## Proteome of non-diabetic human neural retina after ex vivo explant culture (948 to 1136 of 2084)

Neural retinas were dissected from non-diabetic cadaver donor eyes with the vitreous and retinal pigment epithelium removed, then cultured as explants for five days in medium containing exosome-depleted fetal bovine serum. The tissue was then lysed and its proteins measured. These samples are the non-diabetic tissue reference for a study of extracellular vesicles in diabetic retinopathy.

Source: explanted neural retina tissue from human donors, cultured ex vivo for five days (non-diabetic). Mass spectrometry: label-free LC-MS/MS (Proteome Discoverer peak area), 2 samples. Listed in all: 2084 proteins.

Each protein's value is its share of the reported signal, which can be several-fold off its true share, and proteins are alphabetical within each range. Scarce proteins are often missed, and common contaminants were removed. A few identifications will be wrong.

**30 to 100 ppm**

| Gene | Name |
| --- | --- |
| ACADVL | Very long-chain specific acyl-CoA dehydrogenase, mitochondrial |
| ACTR2 | Actin-related protein 2 |
| AGPAT3 | 1-acyl-sn-glycerol-3-phosphate acyltransferase gamma |
| AHCYL1 | S-adenosylhomocysteine hydrolase-like protein 1 |
| AHCYL2 | Adenosylhomocysteinase 3 |
| AK2 | Adenylate kinase 2, mitochondrial |
| AK4 | Adenylate kinase 4, mitochondrial |
| ALDH3A1 | Aldehyde dehydrogenase, dimeric NADP-preferring |
| ANXA4 | Annexin A4 |
| APEH | Acylamino-acid-releasing enzyme |
| APMAP | Adipocyte plasma membrane-associated protein |
| APOL2 | Apolipoprotein L2 |
| ARPC1B | Actin-related protein 2/3 complex subunit 1B |
| ARPC2 | Actin-related protein 2/3 complex subunit 2 |
| ATP2A2 | Sarcoplasmic/endoplasmic reticulum calcium ATPase 2 |
| ATP6V1C1 | V-type proton ATPase subunit C 1 |
| BCAM | Basal cell adhesion molecule |
| CAB39 | Calcium-binding protein 39 |
| CAPN2 | Calpain-2 catalytic subunit |
| CAPNS1 | Calpain small subunit 1 |
| CAV1 | Caveolin |
| CEND1 | Cell cycle exit and neuronal differentiation protein 1 |
| CHCHD3 | MICOS complex subunit MIC19 |
| CHID1 | Chitinase domain-containing protein 1 |
| CHMP4B | Charged multivesicular body protein 4b |
| CISD2 | CDGSH iron-sulfur domain-containing protein 2 |
| CLTA | Clathrin light chain A |
| CMAS | N-acylneuraminate cytidylyltransferase |
| CNRIP1 | CB1 cannabinoid receptor-interacting protein 1 |
| COX17 | Cytochrome c oxidase copper chaperone |
| CRYZ | Quinone oxidoreductase |
| CSNK2A1 | Casein kinase II subunit alpha |
| CSRP1 | Cysteine and glycine-rich protein 1 |
| CYFIP2 | Cytoplasmic FMR1-interacting protein 2 |
| DDOST | Dolichyl-diphosphooligosaccharide--protein glycosyltransferase 48 kDa subunit |
| DDRGK1 | DDRGK domain-containing protein 1 |
| DDX19A | ATP-dependent RNA helicase DDX19A |
| DGKE | Diacylglycerol kinase epsilon |
| DKFZp566H1924 | Neuroplastin |
| DNM1L | Dynamin-1-like protein |
| DNPEP | Aspartyl aminopeptidase |
| DYNC1I1 | Cytoplasmic dynein 1 intermediate chain 1 |
| DYNLRB1 | Dynein light chain roadblock-type 1 |
| EIF4E | Eukaryotic translation initiation factor 4E |
| EIF4H | Eukaryotic translation initiation factor 4H |
| EIF6 | Eukaryotic translation initiation factor 6 |
| EPRS1 | Bifunctional glutamate/proline--tRNA ligase |
| ERH | Enhancer of rudimentary homolog |
| ERLIN1 | Erlin-1 |
| ERP44 | Endoplasmic reticulum resident protein 44 |
| ETFB | Electron transfer flavoprotein subunit beta |
| FAF2 | FAS-associated factor 2 |
| FAM162A | Protein FAM162A |
| FARSA | Phenylalanine--tRNA ligase alpha subunit |
| FASN | Fatty acid synthase |
| FKBP1A | Peptidyl-prolyl cis-trans isomerase FKBP1A |
| FUS | RNA-binding protein FUS |
| FXR1 | Fragile X mental retardation syndrome-related protein 1 |
| GARS1 | Glycine--tRNA ligase |
| GLOD4 | Glyoxalase domain-containing protein 4 |
| GPX4 | Glutathione peroxidase |
| HADH | Hydroxyacyl-coenzyme A dehydrogenase, mitochondrial |
| HADHB | Trifunctional enzyme subunit beta, mitochondrial |
| HIBCH | 3-hydroxyisobutyryl-CoA hydrolase, mitochondrial |
| HNRPLL | Heterogeneous nuclear ribonucleoprotein L-like |
| HSD17B10 | 3-hydroxyacyl-CoA dehydrogenase type-2 |
| HSD17B4 | Peroxisomal multifunctional enzyme type 2 |
| HYOU1 | Hypoxia up-regulated protein 1 |
| IARS2 | Isoleucine--tRNA ligase, mitochondrial |
| IDH3G | Isocitrate dehydrogenase [NAD] subunit gamma, mitochondrial |
| IGHG4 | Immunoglobulin heavy constant gamma 4 |
| JMJD7 | JmjC domain-containing protein 7 |
| JUP | Junction plakoglobin |
| KIF5B | Kinesin-1 heavy chain |
| KIF5C | Kinesin-like protein |
| LMAN1 | Protein ERGIC-53 |
| LONP1 | Lon protease homolog, mitochondrial |
| MACF1 | Microtubule-actin cross-linking factor 1, isoforms 1/2/3/5 |
| MAGOH | Protein mago nashi homolog |
| MAOA | Amine oxidase [flavin-containing] A |
| MAP6 | Microtubule-associated protein 6 |
| MAT2A | S-adenosylmethionine synthase isoform type-2 |
| MGARP | Protein MGARP |
| MOB1B | MOB kinase activator 1B |
| MT1H | Metallothionein-1H |
| MTCH2 | Mitochondrial carrier homolog 2 |
| MYEF2 | Myelin expression factor 2 |
| MYL9 | Myosin regulatory light polypeptide 9 |
| NARS1 | Asparagine--tRNA ligase, cytoplasmic |
| NAXE | NAD(P)H-hydrate epimerase |
| NDRG4 | Protein NDRG4 |
| NDUFA12 | NADH dehydrogenase [ubiquinone] 1 alpha subcomplex subunit 12 |
| NDUFA2 | NADH dehydrogenase [ubiquinone] 1 alpha subcomplex subunit 2 |
| NDUFAB1 | Acyl carrier protein, mitochondrial |
| NDUFS5 | NADH dehydrogenase [ubiquinone] iron-sulfur protein 5 |
| NDUFS6 | NADH dehydrogenase [ubiquinone] iron-sulfur protein 6, mitochondrial |
| NDUFV2 | NADH dehydrogenase [ubiquinone] flavoprotein 2, mitochondrial |
| NEGR1 | Neuronal growth regulator 1 |
| NNT | NAD(P) transhydrogenase, mitochondrial |
| NOP56 | Nucleolar protein 56 |
| NT5C2 | Cytosolic purine 5'-nucleotidase |
| NUCB1 | Nucleobindin-1 |
| OGDHL | 2-oxoglutarate dehydrogenase-like, mitochondrial |
| PACSIN1 | Protein kinase C and casein kinase substrate in neurons protein 1 |
| PAFAH1B3 | Platelet-activating factor acetylhydrolase IB subunit alpha1 |
| PCYOX1L | Prenylcysteine oxidase 1-like |
| PDCD6 | Programmed cell death protein 6 |
| PDE6A | Rod cGMP-specific 3',5'-cyclic phosphodiesterase subunit alpha |
| PDIA4 | Protein disulfide-isomerase A4 |
| PHYHIPL | Phytanoyl-CoA hydroxylase-interacting protein-like |
| PIR | Pirin |
| POLR2B | DNA-directed RNA polymerase |
| POLR2E | DNA-directed RNA polymerases I, II, and III subunit RPABC1 |
| PPP2R2A | Serine/threonine-protein phosphatase 2A 55 kDa regulatory subunit B alpha isoform |
| PRKAR1A | cAMP-dependent protein kinase type I-alpha regulatory subunit |
| PRKRA | Interferon-inducible double-stranded RNA-dependent protein kinase activator A |
| PRXL2A | Peroxiredoxin-like 2A |
| PSMB3 | Proteasome subunit beta type-3 |
| PSMB4 | Proteasome subunit beta type-4 |
| PSMB7 | Proteasome subunit beta type-7 |
| PSMC2 | 26S proteasome regulatory subunit 7 |
| PSMC5 | 26S proteasome regulatory subunit 8 |
| PSMC6 | 26S proteasome regulatory subunit 10B |
| PSMD11 | 26S proteasome non-ATPase regulatory subunit 11 |
| PSMD14 | 26S proteasome non-ATPase regulatory subunit 14 |
| PSMD2 | 26S proteasome non-ATPase regulatory subunit 2 |
| PSMD4 | 26S proteasome non-ATPase regulatory subunit 4 |
| PSMD8 | 26S proteasome non-ATPase regulatory subunit 8 |
| RALB | Ras-related protein Ral-B |
| RANBP1 | Ran-specific GTPase-activating protein |
| RBBP4 | Histone-binding protein RBBP4 |
| RBM3 | RNA-binding protein 3 |
| RDH10 | Retinol dehydrogenase 10 |
| RHOG | Rho-related GTP-binding protein RhoG |
| RPA3 | Replication protein A 14 kDa subunit |
| RPL10A | Large ribosomal subunit protein uL1 |
| RPL19 | Ribosomal protein L19 |
| RPL27 | Large ribosomal subunit protein eL27 |
| RPL28 | Large ribosomal subunit protein eL28 |
| RPL29 | Large ribosomal subunit protein eL29 |
| RPL31 | 60S ribosomal protein L31 |
| RPS13 | Small ribosomal subunit protein uS15 |
| RPS17 | Small ribosomal subunit protein eS17 |
| RPS27 | Small ribosomal subunit protein eS27 |
| RPS28 | Small ribosomal subunit protein eS28 |
| RPS9 | Small ribosomal subunit protein uS4 |
| S100A16 | Protein S100-A16 |
| S100A9 | Protein S100-A9 |
| SAE1 | SUMO-activating enzyme subunit 1 |
| SAP18 | Histone deacetylase complex subunit SAP18 |
| SARS1 | Serine--tRNA ligase, cytoplasmic |
| SBSPON | Somatomedin-B and thrombospondin type-1 domain-containing protein |
| SCARB2 | Lysosome membrane protein 2 |
| SDHB | Succinate dehydrogenase [ubiquinone] iron-sulfur subunit, mitochondrial |
| SEPT3 | Neuronal-specific septin-3 |
| SF3B4 | Splicing factor 3B subunit 4 |
| SH3GL2 | Endophilin-A1 |
| SLC12A5 | Solute carrier family 12 member 5 |
| SLMAP | Sarcolemmal membrane-associated protein |
| SNAP25 | Synaptosomal-associated protein 25 |
| SNAP91 | Clathrin coat assembly protein AP180 |
| SNRNP200 | U5 small nuclear ribonucleoprotein 200 kDa helicase |
| SNRPD2 | Small nuclear ribonucleoprotein Sm D2 |
| SRSF5 | Serine/arginine-rich splicing factor 5 |
| SRSF7 | Serine/arginine-rich-splicing factor 7 |
| SSBP1 | Single-stranded DNA-binding protein, mitochondrial |
| STMN1 | Stathmin |
| STX3 | Syntaxin-3 |
| SUB1 | Activated RNA polymerase II transcriptional coactivator p15 |
| SUMO3 | Small ubiquitin-related modifier 3 |
| SYN1 | Synapsin-1 |
| TBC1D24 | TBC1 domain family member 24 |
| TMED5 | Transmembrane emp24 domain-containing protein 5 |
| TNPO1 | Transportin-1 |
| TNPO2 | Transportin-2 |
| TOLLIP | Toll interacting protein, isoform CRA_b |
| TPPP3 | Tubulin polymerization-promoting protein family member 3 |
| TXNDC17 | Thioredoxin domain-containing protein 17 |
| TXNL1 | Thioredoxin-like protein 1 |
| U2AF1L4 | Splicing factor U2AF 26 kDa subunit |
| UBE2L3 | Ubiquitin-conjugating enzyme E2 L3 |
| UBE2V2 | Ubiquitin-conjugating enzyme E2 variant 2 |
| UQCRQ | Cytochrome b-c1 complex subunit 8 |
| USP14 | Ubiquitin carboxyl-terminal hydrolase |
| VBP1 | Prefoldin subunit 3 |
| VPS35 | Vacuolar protein sorting-associated protein 35 |
| VWA1 | von Willebrand factor A domain-containing protein 1 |
| XPNPEP1 | X-prolyl aminopeptidase (Aminopeptidase P) 1, soluble |
| YARS1 | Tyrosine--tRNA ligase, cytoplasmic |